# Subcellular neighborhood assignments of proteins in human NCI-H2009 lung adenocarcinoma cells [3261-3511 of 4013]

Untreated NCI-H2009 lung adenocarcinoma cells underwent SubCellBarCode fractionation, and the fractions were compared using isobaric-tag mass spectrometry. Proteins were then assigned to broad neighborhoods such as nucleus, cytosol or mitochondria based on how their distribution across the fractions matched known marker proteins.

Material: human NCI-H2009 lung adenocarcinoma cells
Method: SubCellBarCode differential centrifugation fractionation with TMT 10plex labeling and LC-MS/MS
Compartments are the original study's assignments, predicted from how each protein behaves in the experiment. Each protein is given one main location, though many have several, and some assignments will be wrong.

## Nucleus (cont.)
{"gene": "RPS3", "accession": "P23396", "name": "Small ribosomal subunit protein uS3", "note": ""}
{"gene": "RPS3A", "accession": "P61247", "name": "Small ribosomal subunit protein eS1", "note": ""}
{"gene": "RPS4X", "accession": "P62701", "name": "Small ribosomal subunit protein eS4, X isoform", "note": ""}
{"gene": "RPS4Y1", "accession": "P22090", "name": "Small ribosomal subunit protein eS4, Y isoform 1", "note": ""}
{"gene": "RPS5", "accession": "P46782", "name": "Small ribosomal subunit protein uS7", "note": ""}
{"gene": "RPS6", "accession": "P62753", "name": "Small ribosomal subunit protein eS6", "note": ""}
{"gene": "RPS6KA4", "accession": "O75676", "name": "Ribosomal protein S6 kinase alpha-4", "note": ""}
{"gene": "RPS6KA5", "accession": "O75582", "name": "Ribosomal protein S6 kinase alpha-5", "note": ""}
{"gene": "RPS7", "accession": "P62081", "name": "Small ribosomal subunit protein eS7", "note": ""}
{"gene": "RPS8", "accession": "P62241", "name": "Small ribosomal subunit protein eS8", "note": ""}
{"gene": "RPUSD2", "accession": "Q8IZ73", "name": "Pseudouridylate synthase RPUSD2", "note": ""}
{"gene": "RREB1", "accession": "Q92766", "name": "Ras-responsive element-binding protein 1", "note": ""}
{"gene": "RRP1", "accession": "P56182", "name": "Ribosomal RNA processing protein 1 homolog A", "note": ""}
{"gene": "RRP12", "accession": "Q5JTH9", "name": "RRP12-like protein", "note": ""}
{"gene": "RRP15", "accession": "Q9Y3B9", "name": "RRP15-like protein", "note": ""}
{"gene": "RRP1B", "accession": "Q14684", "name": "Ribosomal RNA processing protein 1 homolog B", "note": ""}
{"gene": "RRP36", "accession": "Q96EU6", "name": "Ribosomal RNA processing protein 36 homolog", "note": ""}
{"gene": "RRP7A", "accession": "Q9Y3A4", "name": "Ribosomal RNA-processing protein 7 homolog A", "note": ""}
{"gene": "RRP8", "accession": "O43159", "name": "Ribosomal RNA-processing protein 8", "note": ""}
{"gene": "RRP9", "accession": "O43818", "name": "U3 small nucleolar RNA-interacting protein 2", "note": ""}
{"gene": "RRS1", "accession": "Q15050", "name": "Ribosome biogenesis regulatory protein homolog", "note": ""}
{"gene": "RSBN1L", "accession": "Q6PCB5", "name": "Lysine-specific demethylase RSBN1L", "note": ""}
{"gene": "RSF1", "accession": "Q96T23", "name": "Remodeling and spacing factor 1", "note": ""}
{"gene": "RSL1D1", "accession": "O76021", "name": "Ribosomal L1 domain-containing protein 1", "note": ""}
{"gene": "RSL24D1", "accession": "Q9UHA3", "name": "Probable ribosome biogenesis protein RLP24", "note": ""}
{"gene": "RSRC1", "accession": "Q96IZ7", "name": "Serine/Arginine-related protein 53", "note": ""}
{"gene": "RSRC2", "accession": "Q7L4I2", "name": "Arginine/serine-rich coiled-coil protein 2", "note": ""}
{"gene": "RSRP1", "accession": "Q9BUV0", "name": "Arginine/serine-rich protein 1", "note": ""}
{"gene": "RTCB", "accession": "Q9Y3I0", "name": "RNA-splicing ligase RtcB homolog", "note": ""}
{"gene": "RTF1", "accession": "Q92541", "name": "RNA polymerase-associated protein RTF1 homolog", "note": ""}
{"gene": "RTRAF", "accession": "Q9Y224", "name": "RNA transcription, translation and transport factor protein", "note": ""}
{"gene": "RUNX1", "accession": "Q01196", "name": "Runt-related transcription factor 1", "note": ""}
{"gene": "RXRA", "accession": "P19793", "name": "Retinoic acid receptor RXR-alpha", "note": ""}
{"gene": "RXRB", "accession": "P28702", "name": "Retinoic acid receptor RXR-beta", "note": ""}
{"gene": "RYBP", "accession": "Q8N488", "name": "RING1 and YY1-binding protein", "note": ""}
{"gene": "S100A10", "accession": "P60903", "name": "Protein S100-A10", "note": ""}
{"gene": "S100PBP", "accession": "Q96BU1", "name": "S100P-binding protein", "note": ""}
{"gene": "SAAL1", "accession": "Q96ER3", "name": "Protein SAAL1", "note": ""}
{"gene": "SAE1", "accession": "Q9UBE0", "name": "SUMO-activating enzyme subunit 1", "note": ""}
{"gene": "SAMD1", "accession": "Q6SPF0", "name": "Sterile alpha motif domain-containing protein 1", "note": ""}
{"gene": "SAMHD1", "accession": "Q9Y3Z3", "name": "Deoxynucleoside triphosphate triphosphohydrolase SAMHD1", "note": ""}
{"gene": "SAP18", "accession": "O00422", "name": "Histone deacetylase complex subunit SAP18", "note": ""}
{"gene": "SAP25", "accession": "Q8TEE9", "name": "Histone deacetylase complex subunit SAP25", "note": ""}
{"gene": "SAP30BP", "accession": "Q9UHR5", "name": "SAP30-binding protein", "note": ""}
{"gene": "SART1", "accession": "O43290", "name": "U4/U6.U5 tri-snRNP-associated protein 1", "note": ""}
{"gene": "SART3", "accession": "Q15020", "name": "Spliceosome associated factor 3, U4/U6 recycling protein", "note": ""}
{"gene": "SATB1", "accession": "Q01826", "name": "DNA-binding protein SATB1", "note": ""}
{"gene": "SATB2", "accession": "Q9UPW6", "name": "DNA-binding protein SATB2", "note": ""}
{"gene": "SBNO1", "accession": "A3KN83", "name": "Protein strawberry notch homolog 1", "note": ""}
{"gene": "SBNO2", "accession": "Q9Y2G9", "name": "Protein strawberry notch homolog 2", "note": ""}
{"gene": "SCAF11", "accession": "Q99590", "name": "Protein SCAF11", "note": ""}
{"gene": "SCAF4", "accession": "O95104", "name": "SR-related and CTD-associated factor 4", "note": ""}
{"gene": "SCAF8", "accession": "Q9UPN6", "name": "SR-related and CTD-associated factor 8", "note": ""}
{"gene": "SCAND1", "accession": "P57086", "name": "SCAN domain-containing protein 1", "note": ""}
{"gene": "SCG3", "accession": "Q8WXD2", "name": "Secretogranin-3", "note": "UniProt's location: cytoplasmic vesicle and secretory vesicle"}
{"gene": "SCLY", "accession": "Q96I15", "name": "Selenocysteine lyase", "note": "UniProt's location: cytoplasm and cytosol"}
{"gene": "SCML2", "accession": "Q9UQR0", "name": "Sex comb on midleg-like protein 2", "note": ""}
{"gene": "SCPEP1", "accession": "Q9HB40", "name": "Retinoid-inducible serine carboxypeptidase", "note": "UniProt's location: secreted"}
{"gene": "SDAD1", "accession": "Q9NVU7", "name": "Protein SDA1 homolog", "note": ""}
{"gene": "SDE2", "accession": "Q6IQ49", "name": "Splicing regulator SDE2", "note": ""}
{"gene": "SDHAF4", "accession": "Q5VUM1", "name": "Succinate dehydrogenase assembly factor 4, mitochondrial", "note": "UniProt's location: mitochondrion"}
{"gene": "SECISBP2", "accession": "Q96T21", "name": "Selenocysteine insertion sequence-binding protein 2", "note": ""}
{"gene": "SECTM1", "accession": "Q8WVN6", "name": "Secreted and transmembrane protein 1", "note": "UniProt's location: cell membrane and secreted"}
{"gene": "SELENOF", "accession": "O60613", "name": "Selenoprotein F", "note": "UniProt's location: endoplasmic reticulum"}
{"gene": "SELENOH", "accession": "Q8IZQ5", "name": "Selenoprotein H", "note": ""}
{"gene": "SENP1", "accession": "Q9P0U3", "name": "Sentrin-specific protease 1", "note": ""}
{"gene": "SENP5", "accession": "Q96HI0", "name": "Sentrin-specific protease 5", "note": ""}
{"gene": "SENP6", "accession": "Q9GZR1", "name": "Sentrin-specific protease 6", "note": ""}
{"gene": "SENP7", "accession": "Q9BQF6", "name": "Sentrin-specific protease 7", "note": "UniProt's location: cytoplasm"}
{"gene": "SEPHS1", "accession": "P49903", "name": "Selenide, water dikinase 1", "note": ""}
{"gene": "SERBP1", "accession": "Q8NC51", "name": "SERPINE1 mRNA-binding protein 1", "note": ""}
{"gene": "SERPINA5", "accession": "P05154", "name": "Plasma serine protease inhibitor", "note": "UniProt's location: secreted and extracellular space"}
{"gene": "SERPINH1", "accession": "P50454", "name": "Serpin H1", "note": "UniProt's location: endoplasmic reticulum"}
{"gene": "SERTAD2", "accession": "Q14140", "name": "SERTA domain-containing protein 2", "note": ""}
{"gene": "SET", "accession": "Q01105", "name": "Protein SET", "note": ""}
{"gene": "SETD1A", "accession": "O15047", "name": "Histone-lysine N-methyltransferase SETD1A", "note": ""}
{"gene": "SETD1B", "accession": "Q9UPS6", "name": "Histone-lysine N-methyltransferase SETD1B", "note": ""}
{"gene": "SETD2", "accession": "Q9BYW2", "name": "Histone-lysine N-methyltransferase SETD2", "note": ""}
{"gene": "SETD5", "accession": "Q9C0A6", "name": "Histone-lysine N-methyltransferase SETD5", "note": ""}
{"gene": "SETMAR", "accession": "Q53H47", "name": "Histone-lysine N-methyltransferase SETMAR", "note": ""}
{"gene": "SETX", "accession": "Q7Z333", "name": "Probable helicase senataxin", "note": ""}
{"gene": "SF1", "accession": "Q15637", "name": "Splicing factor 1", "note": ""}
{"gene": "SF3A1", "accession": "Q15459", "name": "Splicing factor 3A subunit 1", "note": ""}
{"gene": "SF3A2", "accession": "Q15428", "name": "Splicing factor 3A subunit 2", "note": ""}
{"gene": "SF3A3", "accession": "Q12874", "name": "Splicing factor 3A subunit 3", "note": ""}
{"gene": "SF3B1", "accession": "O75533", "name": "Splicing factor 3B subunit 1", "note": ""}
{"gene": "SF3B2", "accession": "Q13435", "name": "Splicing factor 3B subunit 2", "note": ""}
{"gene": "SF3B4", "accession": "Q15427", "name": "Splicing factor 3B subunit 4", "note": ""}
{"gene": "SF3B5", "accession": "Q9BWJ5", "name": "Splicing factor 3B subunit 5", "note": ""}
{"gene": "SFMBT1", "accession": "Q9UHJ3", "name": "Scm-like with four MBT domains protein 1", "note": ""}
{"gene": "SFPQ", "accession": "P23246", "name": "Splicing factor, proline- and glutamine-rich", "note": ""}
{"gene": "SFR1", "accession": "Q86XK3", "name": "Swi5-dependent recombination DNA repair protein 1 homolog", "note": ""}
{"gene": "SFSWAP", "accession": "Q12872", "name": "Splicing factor, suppressor of white-apricot homolog", "note": ""}
{"gene": "SGF29", "accession": "Q96ES7", "name": "SAGA-associated factor 29", "note": ""}
{"gene": "SGO1", "accession": "Q5FBB7", "name": "Shugoshin 1", "note": ""}
{"gene": "SGO2", "accession": "Q562F6", "name": "Shugoshin 2", "note": ""}
{"gene": "SHMT2", "accession": "P34897", "name": "Serine hydroxymethyltransferase, mitochondrial", "note": ""}
{"gene": "SHOC2", "accession": "Q9UQ13", "name": "Leucine-rich repeat protein SHOC-2", "note": ""}
{"gene": "SHPRH", "accession": "Q149N8", "name": "E3 ubiquitin-protein ligase SHPRH", "note": ""}
{"gene": "SIL1", "accession": "Q9H173", "name": "Nucleotide exchange factor SIL1", "note": "UniProt's location: endoplasmic reticulum"}
{"gene": "SIN3A", "accession": "Q96ST3", "name": "Paired amphipathic helix protein Sin3a", "note": ""}
{"gene": "SIN3B", "accession": "O75182", "name": "Paired amphipathic helix protein Sin3b", "note": ""}
{"gene": "SINHCAF", "accession": "Q9NP50", "name": "SIN3-HDAC complex-associated factor", "note": ""}
{"gene": "SIPA1L3", "accession": "O60292", "name": "Signal-induced proliferation-associated 1-like protein 3", "note": "UniProt's location: apical cell membrane"}
{"gene": "SIRT1", "accession": "Q96EB6", "name": "NAD-dependent protein deacetylase sirtuin-1", "note": ""}
{"gene": "SIRT6", "accession": "Q8N6T7", "name": "NAD-dependent protein deacylase sirtuin-6", "note": ""}
{"gene": "SIRT7", "accession": "Q9NRC8", "name": "NAD-dependent protein deacetylase sirtuin-7", "note": ""}
{"gene": "SIVA1", "accession": "O15304", "name": "Apoptosis regulatory protein Siva", "note": ""}
{"gene": "SIX4", "accession": "Q9UIU6", "name": "Homeobox protein SIX4", "note": ""}
{"gene": "SIX5", "accession": "Q8N196", "name": "Homeobox protein SIX5", "note": ""}
{"gene": "SKI", "accession": "P12755", "name": "Ski oncogene", "note": ""}
{"gene": "SKIL", "accession": "P12757", "name": "Ski-like protein", "note": ""}
{"gene": "SKIV2L2", "accession": "L8E9T8", "name": "Alternative protein SKIV2L2", "note": ""}
{"gene": "SKP2", "accession": "Q13309", "name": "S-phase kinase-associated protein 2", "note": ""}
{"gene": "SLBP", "accession": "Q14493", "name": "Histone RNA hairpin-binding protein", "note": ""}
{"gene": "SLC2A4RG", "accession": "Q9NR83", "name": "SLC2A4 regulator", "note": ""}
{"gene": "SLC4A1AP", "accession": "Q9BWU0", "name": "Kanadaptin", "note": ""}
{"gene": "SLF1", "accession": "Q9BQI6", "name": "SMC5-SMC6 complex localization factor protein 1", "note": ""}
{"gene": "SLF2", "accession": "Q8IX21", "name": "SMC5-SMC6 complex localization factor protein 2", "note": ""}
{"gene": "SLFN11", "accession": "Q7Z7L1", "name": "Schlafen family member 11", "note": ""}
{"gene": "SLFN5", "accession": "Q08AF3", "name": "Schlafen family member 5", "note": ""}
{"gene": "SLTM", "accession": "Q9NWH9", "name": "SAFB-like transcription modulator", "note": ""}
{"gene": "SLU7", "accession": "O95391", "name": "Pre-mRNA-splicing factor SLU7", "note": ""}
{"gene": "SLX4", "accession": "Q8IY92", "name": "Structure-specific endonuclease subunit SLX4", "note": ""}
{"gene": "SLX4IP", "accession": "Q5VYV7", "name": "Protein SLX4IP", "note": ""}
{"gene": "SMARCA2", "accession": "P51531", "name": "SWI/SNF-related matrix-associated actin-dependent regulator of chromatin subfamily A member 2", "note": ""}
{"gene": "SMARCA4", "accession": "P51532", "name": "SWI/SNF-related matrix-associated actin-dependent regulator of chromatin subfamily A member 4", "note": ""}
{"gene": "SMARCAD1", "accession": "Q9H4L7", "name": "SWI/SNF-related matrix-associated actin-dependent regulator of chromatin subfamily A containing DEAD/H box 1", "note": ""}
{"gene": "SMARCAL1", "accession": "Q9NZC9", "name": "SWI/SNF-related matrix-associated actin-dependent regulator of chromatin subfamily A-like protein 1", "note": ""}
{"gene": "SMARCB1", "accession": "Q12824", "name": "SWI/SNF-related matrix-associated actin-dependent regulator of chromatin subfamily B member 1", "note": ""}
{"gene": "SMARCC2", "accession": "Q8TAQ2", "name": "SWI/SNF complex subunit SMARCC2", "note": ""}
{"gene": "SMARCD1", "accession": "Q96GM5", "name": "SWI/SNF-related matrix-associated actin-dependent regulator of chromatin subfamily D member 1", "note": ""}
{"gene": "SMARCD2", "accession": "Q92925", "name": "SWI/SNF-related matrix-associated actin-dependent regulator of chromatin subfamily D member 2", "note": ""}
{"gene": "SMARCD3", "accession": "Q6STE5", "name": "SWI/SNF-related matrix-associated actin-dependent regulator of chromatin subfamily D member 3", "note": ""}
{"gene": "SMARCE1", "accession": "Q969G3", "name": "SWI/SNF-related matrix-associated actin-dependent regulator of chromatin subfamily E member 1", "note": ""}
{"gene": "SMC1A", "accession": "Q14683", "name": "Structural maintenance of chromosomes protein 1A", "note": ""}
{"gene": "SMC1B", "accession": "Q8NDV3", "name": "Structural maintenance of chromosomes protein 1B", "note": ""}
{"gene": "SMC3", "accession": "Q9UQE7", "name": "Structural maintenance of chromosomes protein 3", "note": ""}
{"gene": "SMC5", "accession": "Q8IY18", "name": "Structural maintenance of chromosomes protein 5", "note": ""}
{"gene": "SMC6", "accession": "Q96SB8", "name": "Structural maintenance of chromosomes protein 6", "note": ""}
{"gene": "SMPDL3A", "accession": "Q92484", "name": "Cyclic GMP-AMP phosphodiesterase SMPDL3A", "note": "UniProt's location: secreted"}
{"gene": "SMTN", "accession": "P53814", "name": "Smoothelin", "note": "UniProt's location: cytoplasm and cytoskeleton"}
{"gene": "SMU1", "accession": "Q2TAY7", "name": "WD40 repeat-containing protein SMU1", "note": ""}
{"gene": "SNAPC1", "accession": "Q16533", "name": "snRNA-activating protein complex subunit 1", "note": ""}
{"gene": "SNAPC3", "accession": "Q92966", "name": "snRNA-activating protein complex subunit 3", "note": ""}
{"gene": "SNAPC4", "accession": "Q5SXM2", "name": "snRNA-activating protein complex subunit 4", "note": ""}
{"gene": "SNIP1", "accession": "Q8TAD8", "name": "Smad nuclear-interacting protein 1", "note": ""}
{"gene": "SNRNP200", "accession": "O75643", "name": "U5 small nuclear ribonucleoprotein 200 kDa helicase", "note": ""}
{"gene": "SNRNP27", "accession": "Q8WVK2", "name": "U4/U6.U5 small nuclear ribonucleoprotein 27 kDa protein", "note": ""}
{"gene": "SNRNP35", "accession": "Q16560", "name": "U11/U12 small nuclear ribonucleoprotein 35 kDa protein", "note": ""}
{"gene": "SNRNP48", "accession": "Q6IEG0", "name": "U11/U12 small nuclear ribonucleoprotein 48 kDa protein", "note": ""}
{"gene": "SNRNP70", "accession": "P08621", "name": "U1 small nuclear ribonucleoprotein 70 kDa", "note": ""}
{"gene": "SNRPA", "accession": "P09012", "name": "U1 small nuclear ribonucleoprotein A", "note": ""}
{"gene": "SNRPA1", "accession": "P09661", "name": "U2 small nuclear ribonucleoprotein A'", "note": ""}
{"gene": "SNRPB2", "accession": "P08579", "name": "U2 small nuclear ribonucleoprotein B''", "note": ""}
{"gene": "SNRPC", "accession": "P09234", "name": "U1 small nuclear ribonucleoprotein C", "note": ""}
{"gene": "SNRPD1", "accession": "P62314", "name": "Small nuclear ribonucleoprotein Sm D1", "note": ""}
{"gene": "SNRPD2", "accession": "P62316", "name": "Small nuclear ribonucleoprotein Sm D2", "note": ""}
{"gene": "SNRPD3", "accession": "P62318", "name": "Small nuclear ribonucleoprotein Sm D3", "note": ""}
{"gene": "SNRPF", "accession": "P62306", "name": "Small nuclear ribonucleoprotein F", "note": ""}
{"gene": "SNRPG", "accession": "P62308", "name": "Small nuclear ribonucleoprotein G", "note": ""}
{"gene": "SNU13", "accession": "P55769", "name": "NHP2-like protein 1", "note": ""}
{"gene": "SNW1", "accession": "Q13573", "name": "SNW domain-containing protein 1", "note": ""}
{"gene": "SOD2", "accession": "P04179", "name": "Superoxide dismutase [Mn], mitochondrial", "note": "UniProt's location: mitochondrion"}
{"gene": "SON", "accession": "P18583", "name": "Protein SON", "note": ""}
{"gene": "SORBS1", "accession": "Q9BX66", "name": "Sorbin and SH3 domain-containing protein 1", "note": ""}
{"gene": "SORBS2", "accession": "O94875", "name": "Sorbin and SH3 domain-containing protein 2", "note": "UniProt's location: cytoplasm and perinuclear region"}
{"gene": "SOX12", "accession": "O15370", "name": "Transcription factor SOX-12", "note": ""}
{"gene": "SOX13", "accession": "Q9UN79", "name": "Transcription factor SOX-13", "note": ""}
{"gene": "SOX15", "accession": "O60248", "name": "Transcription factor SOX-15", "note": ""}
{"gene": "SOX9", "accession": "P48436", "name": "Transcription factor SOX-9", "note": ""}
{"gene": "SP1", "accession": "P08047", "name": "Transcription factor Sp1", "note": ""}
{"gene": "SP100", "accession": "P23497", "name": "Nuclear autoantigen Sp-100", "note": ""}
{"gene": "SP110", "accession": "Q9HB58", "name": "Sp110 nuclear body protein", "note": ""}
{"gene": "SP140L", "accession": "Q9H930", "name": "Nuclear body protein SP140-like protein", "note": ""}
{"gene": "SP2", "accession": "Q02086", "name": "Transcription factor Sp2", "note": ""}
{"gene": "SP3", "accession": "Q02447", "name": "Transcription factor Sp3", "note": ""}
{"gene": "SP4", "accession": "Q02446", "name": "Transcription factor Sp4", "note": ""}
{"gene": "SP6", "accession": "Q3SY56", "name": "Transcription factor Sp6", "note": ""}
{"gene": "SPARC", "accession": "P09486", "name": "SPARC", "note": "UniProt's location: secreted and extracellular space"}
{"gene": "SPATS2", "accession": "Q86XZ4", "name": "Spermatogenesis-associated serine-rich protein 2", "note": "UniProt's location: cytoplasm"}
{"gene": "SPATS2L", "accession": "Q9NUQ6", "name": "SPATS2-like protein", "note": ""}
{"gene": "SPDL1", "accession": "Q96EA4", "name": "Protein Spindly", "note": ""}
{"gene": "SPECC1L", "accession": "Q69YQ0", "name": "Cytospin-A", "note": "UniProt's location: cytoplasm and cytoskeleton"}
{"gene": "SPEN", "accession": "Q96T58", "name": "Msx2-interacting protein", "note": ""}
{"gene": "SPIN1", "accession": "Q9Y657", "name": "Spindlin-1", "note": ""}
{"gene": "SPIN3", "accession": "Q5JUX0", "name": "Spindlin-3", "note": ""}
{"gene": "SPIN4", "accession": "Q56A73", "name": "Spindlin-4", "note": ""}
{"gene": "SPOP", "accession": "O43791", "name": "Speckle-type POZ protein", "note": ""}
{"gene": "SPOUT1", "accession": "Q5T280", "name": "28S rRNA (uridine-N(3))-methyltransferase", "note": ""}
{"gene": "SPRTN", "accession": "Q9H040", "name": "DNA-dependent metalloprotease SPRTN", "note": ""}
{"gene": "SPRYD3", "accession": "Q8NCJ5", "name": "SPRY domain-containing protein 3", "note": ""}
{"gene": "SPRYD4", "accession": "Q8WW59", "name": "SPRY domain-containing protein 4", "note": ""}
{"gene": "SPTBN2", "accession": "O15020", "name": "Spectrin beta chain, non-erythrocytic 2", "note": "UniProt's location: cytoplasm and cytoskeleton"}
{"gene": "SPTY2D1", "accession": "Q68D10", "name": "Protein SPT2 homolog", "note": ""}
{"gene": "SRBD1", "accession": "Q8N5C6", "name": "S1 RNA-binding domain-containing protein 1", "note": ""}
{"gene": "SRCIN1", "accession": "Q9C0H9", "name": "SRC kinase signaling inhibitor 1", "note": "UniProt's location: cytoplasm and cytoskeleton"}
{"gene": "SREK1", "accession": "Q8WXA9", "name": "Splicing regulatory glutamine/lysine-rich protein 1", "note": ""}
{"gene": "SREK1IP1", "accession": "Q8N9Q2", "name": "Protein SREK1IP1", "note": ""}
{"gene": "SRF", "accession": "P11831", "name": "Serum response factor", "note": ""}
{"gene": "SRFBP1", "accession": "Q8NEF9", "name": "Serum response factor-binding protein 1", "note": "UniProt's location: cytoplasm and perinuclear region"}
{"gene": "SRP14", "accession": "P37108", "name": "Signal recognition particle 14 kDa protein", "note": "UniProt's location: cytoplasm"}
{"gene": "SRP9", "accession": "P49458", "name": "Signal recognition particle 9 kDa protein", "note": "UniProt's location: cytoplasm"}
{"gene": "SRPK1", "accession": "Q96SB4", "name": "SRSF protein kinase 1", "note": ""}
{"gene": "SRPK2", "accession": "P78362", "name": "SRSF protein kinase 2", "note": ""}
{"gene": "SRRM1", "accession": "Q8IYB3", "name": "Serine/arginine repetitive matrix protein 1", "note": ""}
{"gene": "SRRM2", "accession": "Q9UQ35", "name": "Serine/arginine repetitive matrix protein 2", "note": ""}
{"gene": "SRRT", "accession": "Q9BXP5", "name": "Serrate RNA effector molecule homolog", "note": ""}
{"gene": "SRSF1", "accession": "Q07955", "name": "Serine/arginine-rich splicing factor 1", "note": ""}
{"gene": "SRSF10", "accession": "O75494", "name": "Serine/arginine-rich splicing factor 10", "note": ""}
{"gene": "SRSF11", "accession": "Q05519", "name": "Serine/arginine-rich splicing factor 11", "note": ""}
{"gene": "SRSF2", "accession": "Q01130", "name": "Serine/arginine-rich splicing factor 2", "note": ""}
{"gene": "SRSF3", "accession": "P84103", "name": "Serine/arginine-rich splicing factor 3", "note": ""}
{"gene": "SRSF4", "accession": "Q08170", "name": "Serine/arginine-rich splicing factor 4", "note": ""}
{"gene": "SRSF5", "accession": "Q13243", "name": "Serine/arginine-rich splicing factor 5", "note": ""}
{"gene": "SRSF6", "accession": "Q13247", "name": "Serine/arginine-rich splicing factor 6", "note": ""}
{"gene": "SRSF7", "accession": "Q16629", "name": "Serine/arginine-rich splicing factor 7", "note": ""}
{"gene": "SRSF8", "accession": "Q9BRL6", "name": "Serine/arginine-rich splicing factor 8", "note": ""}
{"gene": "SRSF9", "accession": "Q13242", "name": "Serine/arginine-rich splicing factor 9", "note": ""}
{"gene": "SS18L1", "accession": "O75177", "name": "Calcium-responsive transactivator", "note": ""}
{"gene": "SSB", "accession": "P05455", "name": "Lupus La protein", "note": ""}
{"gene": "SSBP3", "accession": "Q9BWW4", "name": "Single-stranded DNA-binding protein 3", "note": ""}
{"gene": "SSBP4", "accession": "Q9BWG4", "name": "Single-stranded DNA-binding protein 4", "note": ""}
{"gene": "SSRP1", "accession": "Q08945", "name": "FACT complex subunit SSRP1", "note": ""}
{"gene": "SSU72", "accession": "Q9NP77", "name": "RNA polymerase II subunit A C-terminal domain phosphatase SSU72", "note": ""}
{"gene": "STAB2", "accession": "Q8WWQ8", "name": "Stabilin-2", "note": "UniProt's location: cell membrane and cytoplasm"}
{"gene": "STAG1", "accession": "Q8WVM7", "name": "Cohesin subunit SA-1", "note": ""}
{"gene": "STAG2", "accession": "Q8N3U4", "name": "Cohesin subunit SA-2", "note": ""}
{"gene": "STAG3", "accession": "Q9UJ98", "name": "Cohesin subunit SA-3", "note": ""}
{"gene": "STAU1", "accession": "O95793", "name": "Double-stranded RNA-binding protein Staufen homolog 1", "note": "UniProt's location: cytoplasm and rough endoplasmic reticulum"}
{"gene": "STAU2", "accession": "Q9NUL3", "name": "Double-stranded RNA-binding protein Staufen homolog 2", "note": ""}
{"gene": "STK35", "accession": "Q8TDR2", "name": "Serine/threonine-protein kinase 35", "note": ""}
{"gene": "STRA8", "accession": "Q7Z7C7", "name": "Stimulated by retinoic acid gene 8 protein homolog", "note": ""}
{"gene": "STRBP", "accession": "Q96SI9", "name": "Spermatid perinuclear RNA-binding protein", "note": "UniProt's location: cytoplasm"}
{"gene": "SUB1", "accession": "P53999", "name": "Activated RNA polymerase II transcriptional coactivator p15", "note": ""}
{"gene": "SUGP1", "accession": "Q8IWZ8", "name": "SURP and G-patch domain-containing protein 1", "note": ""}
{"gene": "SUGP2", "accession": "Q8IX01", "name": "SURP and G-patch domain-containing protein 2", "note": ""}
{"gene": "SUMF1", "accession": "Q8NBK3", "name": "Formylglycine-generating enzyme", "note": "UniProt's location: endoplasmic reticulum"}
{"gene": "SUMF2", "accession": "Q8NBJ7", "name": "Inactive C-alpha-formylglycine-generating enzyme 2", "note": "UniProt's location: endoplasmic reticulum"}
{"gene": "SUMO1", "accession": "P63165", "name": "Small ubiquitin-related modifier 1", "note": ""}
{"gene": "SUMO4", "accession": "Q6EEV6", "name": "Small ubiquitin-related modifier 4", "note": ""}
{"gene": "SUN1", "accession": "O94901", "name": "SUN domain-containing protein 1", "note": ""}
{"gene": "SUN2", "accession": "Q9UH99", "name": "SUN domain-containing protein 2", "note": ""}
{"gene": "SUOX", "accession": "P51687", "name": "Sulfite oxidase, mitochondrial", "note": "UniProt's location: mitochondrion"}
{"gene": "SUPT16H", "accession": "Q9Y5B9", "name": "FACT complex subunit SPT16", "note": ""}
{"gene": "SUPT20H", "accession": "Q8NEM7", "name": "Transcription factor SPT20 homolog", "note": ""}
{"gene": "SUPT3H", "accession": "O75486", "name": "Transcription initiation protein SPT3 homolog", "note": ""}
{"gene": "SUPT4H1", "accession": "P63272", "name": "Transcription elongation factor SPT4", "note": ""}
{"gene": "SUPT5H", "accession": "O00267", "name": "Transcription elongation factor SPT5", "note": ""}
{"gene": "SURF2", "accession": "Q15527", "name": "Surfeit locus protein 2", "note": ""}
{"gene": "SURF6", "accession": "O75683", "name": "Surfeit locus protein 6", "note": ""}